# GLYMA_17G091000 (Aldedh domain-containing protein), Glycine max

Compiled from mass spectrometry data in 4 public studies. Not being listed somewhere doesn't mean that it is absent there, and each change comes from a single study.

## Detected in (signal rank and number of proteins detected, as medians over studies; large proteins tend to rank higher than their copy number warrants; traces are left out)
• leaf: rank 550 of 1800 (3 studies, 530 to 560)
• root: rank 2500 of 5500 (1 study)

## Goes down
• flooding (2 days) vs non-flooded, in mutant line — roots including hypocotyl of 4-day-old soybean seedlings, flooding-tolerant mutant line — 2.4-fold (n=3)